# Mus musculus Dnaja4 – DnaJ homolog subfamily A member 4

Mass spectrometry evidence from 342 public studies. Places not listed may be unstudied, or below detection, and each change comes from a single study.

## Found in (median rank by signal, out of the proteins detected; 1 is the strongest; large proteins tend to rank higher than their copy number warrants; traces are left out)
- full-grown oocytes — #190 of 3200 (2 studies, 100 to 270)
- mini-oocytes — #300 of 6000 (1 study)
- oocytes and preimplantation embryos — #200 of 2600 (1 study)
- muscle-tendon junction — #320 of 3400 (1 study)
- MII oocytes — #340 of 3800 (4 studies, 210 to 480)
- late 2-cell embryo — #430 of 5200 (2 studies, 380 to 470)
- testis — #400 of 4400 (9 studies, middle half 290 to 710)
- 4-cell embryo — #270 of 1700 (4 studies, 220 to 480)
- 1-cell embryo — #290 of 2000 (2 studies, 240 to 340)
- late 1-cell embryo — #480 of 5200 (2 studies, 470 to 500)
- germinal vesicle oocytes — #420 of 3800 (2 studies, 320 to 520)
- 2-cell embryo — #300 of 1800 (2 studies, 240 to 350)
- 8-cell embryo — #310 of 1900 (4 studies, 210 to 500)
- diaphragm — #560 of 6100 (1 study)
- oocytes — #320 of 2000 (9 studies, middle half 190 to 410)
- sperm — #490 of 4200 (3 studies, 490 to 530)
- flexor digitorum brevis muscle — #310 of 1700 (1 study)
- soleus muscle — #520 of 4200 (7 studies, 310 to 1400)
- metaphase II oocytes — #340 of 1600 (1 study)
- tendon — #640 of 3600 (1 study)
- morula — #540 of 2400 (4 studies, 300 to 1100)
- skeletal muscle fibers — #420 of 1500 (3 studies, 300 to 610)
- cardiomyocytes — #710 of 3900 (2 studies, 440 to 990)
- right atrium — #850 of 5500 (2 studies, 820 to 880)
- left atrium — #850 of 5300 (2 studies, 820 to 880)
- forebrain — #1000 of 7600 (1 study)
- reticulocytes — #540 of 2000 (1 study)
- round spermatids — #940 of 6100 (2 studies, 580 to 1300)
- lung fibroblasts — #1100 of 7100 (1 study)
- extensor digitorum longus muscle — #780 of 3400 (2 studies, 400 to 1200)
- left ventricle — #1100 of 4700 (6 studies, 800 to 1400)
- quadriceps muscle — #920 of 3100 (3 studies, 860 to 1800)
- muscle — #1000 of 3500 (2 studies, 670 to 1300)
- right ventricle — #1200 of 4800 (4 studies, 920 to 1500)
- heart left ventricle — #930 of 2900 (7 studies, 600 to 1900)
- hippocampal neurons — #1600 of 8000 (1 study)
- skeletal muscle — #1100 of 3500 (14 studies, middle half 840 to 1300)
- heart — #1100 of 3600 (33 studies, middle half 830 to 1300)
- heart infarct border zone — #1100 of 2900 (1 study)
- blastocyst — #1100 of 3100 (4 studies, 460 to 2000)
- trachea — #780 of 1300 (1 study)
- pancreatic islets — #1700 of 5900 (5 studies, 930 to 2100)
- thalamus — #2100 of 8800 (1 study)
- γδT17 cells — #1800 of 6100 (1 study)
- gastrocnemius muscle — #1300 of 3100 (6 studies, 860 to 1800)
- tibialis anterior muscle — #1000 of 2000 (3 studies, 810 to 1300)
- prefrontal cortex — #1800 of 5600 (4 studies, 1400 to 2600)
- striatum — #1800 of 5700 (7 studies, 1200 to 2700)
- peripheral nerve — #1400 of 2900 (1 study)
- astrocytes — #2100 of 6800 (2 studies, 2000 to 2300)
- hippocampal CA pyramidal cell layer — #1600 of 3800 (1 study)
- midbrain — #1900 of 5100 (1 study)
- hypothalamus — #2200 of 6200 (6 studies, 1200 to 3500)
- dentate gyrus granule cell layer — #1700 of 3700 (1 study)
- cerebral cortex — #2300 of 6500 (10 studies, middle half 2200 to 2500)
- spinal cord — #2100 of 5300 (2 studies, 2000 to 2300)
- dorsal root ganglion — #2700 of 7900 (3 studies, 1200 to 2900)
- nucleus accumbens — #2200 of 5400 (1 study)
- hippocampus — #2200 of 4800 (31 studies, middle half 1500 to 2500)
- brain — #2400 of 5800 (33 studies, middle half 1700 to 2700)
- sciatic nerve — #2300 of 5500 (6 studies, 1200 to 3500)
- brain endothelial cells — #2100 of 4300 (4 studies, 1100 to 2400)
- cerebellum — #2600 of 6300 (6 studies, 1900 to 3800)
- embryonic fibroblasts — #2700 of 6900 (6 studies, 1700 to 5300)
- lung — #2600 of 6300 (14 studies, middle half 2300 to 2700)
- podocytes — #2800 of 7400 (1 study)
- retina — #2400 of 4800 (7 studies, 1400 to 3700)
- forebrain excitatory neurons — #2300 of 4700 (1 study)
- cortical neurons — #2900 of 7300 (2 studies, 2600 to 3300)
- glomeruli — #3400 of 9700 (1 study)
- MIN6 cells — #2600 of 5600 (2 studies, 1900 to 3300)
- nucleus pulposus — #2300 of 4300 (1 study)
- thoracic aorta — #3200 of 7900 (1 study)
- cortex — #2300 of 4200 (1 study)
- spermatogonia — #2900 of 5900 (2 studies, 1400 to 4300)
- circle of Willis — #2400 of 4000 (1 study)
- alveolar type 2 cells — #2300 of 3700 (1 study)
- spleen T cells — #2200 of 3300 (1 study)
- natural killer cells — #2600 of 4600 (1 study)
- tenocytes — #3100 of 6200 (1 study)
- neural stem cells — #2500 of 4000 (1 study)
- spleen — #3500 of 7800 (8 studies, middle half 3100 to 4000)
- Th2 cells — #3400 of 7200 (1 study)
- neural retina — #3200 of 6200 (2 studies, 2600 to 3800)
- CD8+ T cells — #3400 of 7100 (5 studies, 3100 to 4800)
- kidney tubules — #3200 of 6100 (2 studies)
- large intestine — #3500 of 7300 (1 study)
- gonadal adipose tissue — #3300 of 6400 (1 study)
- epididymal white adipose tissue — #3100 of 5500 (4 studies, 1700 to 4600)
- cortical astrocytes — #3400 of 6500 (1 study)
- kidney — #3300 of 5900 (13 studies, middle half 3100 to 3700)
- brown adipose tissue — #3400 of 6000 (5 studies, 690 to 4400)
- pancreas — #3800 of 7400 (2 studies, 3200 to 4400)
- small intestine — #3200 of 5200 (1 study)
- Paneth cells (Mus musculus with Salmonella enterica) — #3000 of 4600 (1 study)
- ovary — #3700 of 6900 (2 studies, 3400 to 4100)
- cardiac outflow tract — #3600 of 6200 (1 study)
- bEnd.3 cells — #3400 of 5600 (1 study)
- visceral adipose tissue — #3600 of 6300 (2 studies, 1900 to 5300)
- colon — #4300 of 8800 (3 studies, 1600 to 5500)
- calvarial osteoblasts — #3200 of 4800 (1 study)
- microglia — #3600 of 6300 (5 studies, 2200 to 4000)
- liver sinusoidal endothelial cells — #3800 of 6500 (1 study)
- Paneth cells — #3200 of 4600 (1 study)
- cytotoxic T cells — #3900 of 6800 (2 studies, 3800 to 4000)
- subcutaneous white adipose tissue — #3800 of 6100 (1 study)
- thymus — #4300 of 7900 (2 studies, 3400 to 5300)
- mast cells — #4000 of 6600 (1 study)
- fibroblasts — #4400 of 7900 (1 study)
- bone marrow — #4400 of 7600 (2 studies, 3300 to 5500)
- C2C12 cells — #4300 of 7200 (1 study)
- stomach — #4400 of 7700 (2 studies, 3100 to 5800)
- cultured microglia — #4300 of 7000 (1 study)
- liver — #4400 of 7300 (16 studies, middle half 3200 to 4800)
- Th17 cells — #4200 of 6000 (1 study)
- intestine — #5000 of 7800 (2 studies, 4800 to 5200)
- kidney glomerulus — #5400 of 8800 (1 study)
- CD4+ T cells — #4900 of 7100 (3 studies, 4200 to 5000)
- lymph node T cells — #4800 of 7000 (1 study)
- subcutaneous adipose tissue — #5500 of 8700 (1 study)
- primary neurons — #5700 of 9200 (1 study)

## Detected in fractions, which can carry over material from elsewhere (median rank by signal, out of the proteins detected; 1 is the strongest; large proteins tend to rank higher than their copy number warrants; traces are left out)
- blood plasma, extracellular vesicles — #110 of 1500 (1 study)
- brain, extracellular vesicles — #240 of 3700 (1 study)
- heart left ventricle, soluble fraction — #410 of 3800 (1 study)
- testis, 80S ribosomes — #370 of 1400 (1 study)
- gastrocnemius muscle, soluble fraction — #680 of 4300 (1 study)
- heart, membranes — #760 of 4900 (1 study)
- hippocampus, cytosol — #2000 of 7800 (1 study)
- cerebral cortex, synaptoneurosomes — #2200 of 8600 (1 study)
- striatum, synaptosomes — #2200 of 7800 (1 study)
- brain microvessels, microvascular fragments — #2400 of 9100 (1 study)
- cerebral cortex, cytosol — #2300 of 8200 (1 study)

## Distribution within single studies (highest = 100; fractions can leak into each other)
- brain 100, kidney 57, liver 37
- late 2-cell embryo 100, MII oocytes 100, 4-cell embryo 99, 8-cell embryo 99, down to blastocyst 35
- skeletal muscle 100, muscle-tendon junction 89, tendon 35
- brain 100, kidney 68, liver 39
- heart 100, skeletal muscle 53, brain 34, lung 31, down to liver 10
- dorsal spinal cord 100, sciatic nerve 99, dorsal root ganglion 86, paw skin 35

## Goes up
- CD19+ B cells sorted from lymph nodes of adult C57BL/6 mice; LPS and IL-4 (24 h) vs naive: 2.4× (n=3)
- biceps femoris muscle of young mice; voluntary wheel running vs sedentary, female mice at ZT16: 1.6× (n=3)
- brain of C57BL/6J mice; 4 weeks vs 1 week of age: 3× (n=9)
- primary CD4+ T cells from mice transduced with an empty vector; CD3/CD28 activation for 24 h vs non-stimulated, empty vector: 1.6× (n=4)
- primary CD4+ T cells from mice transduced with an empty vector; CD3/CD28 activation for 48 h vs non-stimulated, empty vector: 1.5× (n=4)
- kidney of C57BL/6J mice; 4 weeks vs 1 week of age: 3.7× (n=10)
- cultured primary mouse mast cells; IgE and IL-4 vs untreated: 1.6× (n=4)
- cultured primary mouse mast cells; IgE, IL-4 and IL-33 vs untreated: 1.7× (n=4)
- SILAC heavy-labelled mouse MIN6 insulinoma cells; lean-mouse adipocyte EVs (ultracentrifugation) vs vehicle: 1.6× (n=4)
- oocytes isolated from mouse ovaries; postnatal day 5 vs day 2: 12× (n=6)
- oocytes isolated from mouse ovaries; postnatal day 15 vs day 10: 2.1× (n=6)
- pancreatic islets of female mice; beta-cell Vps41 knockout vs floxed control: 1.7× (n=3)
- sorted male germ cells from mouse testis; round spermatids vs late diplotene spermatocytes: 3.3× (n=3)
- pilocarpine-stimulated saliva of 8-week-old female C57BL/6J mice; Pou2f3 knockout vs wild type, females: 2.4× (n=8)
- soleus muscle of adult male C57BL/6J mice; hypergravity (3 g) vs normal gravity (1 g): 1.6× (n=5)
- sorted male germ cells from mouse testis; zygotene vs leptotene spermatocytes: 5.3× (n=3)
- subcutaneous white adipose tissue of male C57BL/6J mice; cold (5 °C) vs thermoneutral (30 °C), 3 weeks: 1.6× (n=5)

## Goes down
- blastocysts from C57BL/6J female x PWK/PhJ male mice, cultured in vitro from 8-cell embryos vs full-grown oocytes of C57BL/6J female mice; blastocyst vs full-grown oocyte: 22× (n=2)
- tibial bone marrow of adult male C57BL/6JCrl mice; adenine-induced chronic kidney disease vs control diet, both vehicle-treated: 1.9× (n=5)
- primary CD4+ T cells from mice transduced with a Foxk1 vector vs primary CD4+ T cells from mice transduced with an empty vector; FOXK1 overexpression vs empty vector, both activated with CD3/CD28 for 48 h: 1.5× (n=4)
- CD8+ T cells from wild-type mice; CD3/CD28 stimulation for 48 h vs not stimulated, Foxk1 knockout: 2× (n=4)
- EpCAM+ colonic epithelial cells sorted from distal colon of C57BL/6 mice; wild-type C. rodentium-attached cells (6 dpi) vs uninfected: 2.8× (n=3)
- EpCAM+ colonic epithelial cells sorted from distal colon of C57BL/6 mice; CRM12 C. rodentium-attached cells (6 dpi) vs uninfected: 2.3× (n=3)
- mouse embryonic fibroblasts and early iPSC colonies during reprogramming with Yamanaka factors; CYLD-deficient vs wild-type, day 4 of reprogramming: 1.6× (n=3)
- immortalized mouse embryonic fibroblasts; Clpp knockout vs control, both with non-targeting siRNA: quantified only in control (n=3)
- immortalized mouse embryonic fibroblasts; Clpp knockout plus Lonp1 knockdown vs control: quantified only in control (n=3)
- epididymal visceral white adipose tissue of mice; 4 weeks high-fat diet then 4 weeks chow vs 8 weeks regular chow: quantified only in chow 8 wk (n=5)
- medium conditioned for 24 h by gonadal white adipose tissue adipocytes from high-fat-diet-fed mice; medium from Atg7 knockout adipocytes vs medium from wild type adipocytes, both on high-fat diet: 2.1× (n=4)
- intestinal epithelial cells isolated from the colon of mice; wild-type Citrobacter rodentium infection vs uninfected: 1.5× (n=2)
- Lin-negative leukemia stem cells sorted from spleens of leukemic mice; Slc6a6 (TauT) knockout vs wild type: 3.1× (n=5)
- liver of male C57BL/6 mice; CCl4 vs olive oil control: 1.5× (n=3)
- oocyte-like cells (mini-oocytes) induced in culture from mouse embryonic stem cells vs fully grown oocytes collected from ovaries of mice; 4F mini-oocytes (day 21) vs in vivo fully grown oocytes: 3.6× (n=3)
- oocyte-like cells (mini-oocytes) induced in culture from mouse embryonic stem cells vs fully grown oocytes collected from ovaries of mice; 8F mini-oocytes (day 21) vs in vivo fully grown oocytes: 3.7× (n=3)
- prostate tissue of mice; hormone pellet (8 weeks) vs untreated: 2.3× (n=7)
- right ventricle of mice; Pkp2 conditional knockout vs control: 1.4× (n=5)
- sciatic nerve of 4-week-old male mice; spared nerve injury vs sham surgery, 14 days after: 1.5× (n=6)
- spleen of C57BL/6J mice; 8 weeks vs 4 weeks of age: 1.5× (n=10)
- testis of 11-month-old male mice; human aromatase overexpression (AROM+) vs wild type: 2.3× (n=3)
- testes of adult mice; Mov10l1 conditional knockout vs littermate control: 9.5× (n=5)
- testis of six-week-old male C57 mice; NHWD870 (4 mg/kg, 3 weeks) vs untreated: 1.7× (n=3)

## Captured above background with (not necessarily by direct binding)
- anti-FLAG pull-downs from Atg7 knockout mouse embryonic fibroblasts; ATG7(2) pull-down vs empty vector pull-down: quantified only in ATG7(2) bait (n=3)
- streptavidin pull-downs from prostate of mice; Avi-PLEKHS1 pull-down vs untagged control pull-down, Pten wild type: 2.2× (n=2)

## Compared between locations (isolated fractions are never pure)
- Mus musculus; isolated brain endothelial cells vs full brain tissue: 1.6× lower (n=4)
- Mus musculus; kidney vs brain: 1.8× lower (n=2)
- Mus musculus; kidney vs brain: 1.5× lower (n=2)
- Mus musculus nuclear extract; kidney vs liver, ZT4: 4.7× higher (n=3)
- Mus musculus nuclear extract; kidney vs liver, ZT7: 2.5× higher (n=3)
- Mus musculus nuclear extract; kidney vs liver, ZT10: 2.5× higher (n=3)
- Mus musculus; liver vs brain: 2.7× lower (n=2)
- Mus musculus; liver vs brain: 2.6× lower (n=2)
- Mus musculus nuclear extract; lung vs liver, ZT7: 3× higher (n=3)
- Mus musculus nuclear extract; lung vs liver, ZT10: 3.5× higher (n=3)
- Mus musculus; outer nuclear layer vs photoreceptor segments, in control mice: 1.8× lower (n=6)
- soleus muscle of mice, dissected into parts; tendon vs central muscle: 2.9× lower (n=4)
- soleus muscle of mice, dissected into parts; tendon vs muscle-tendon junction: 2.6× lower (n=4)

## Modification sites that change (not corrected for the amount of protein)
- S373 phosphorylation (Q9JMC3): muscle bundles of mice; compound 258 (30 min) vs vehicle (30 min): 2.4× higher (n=5)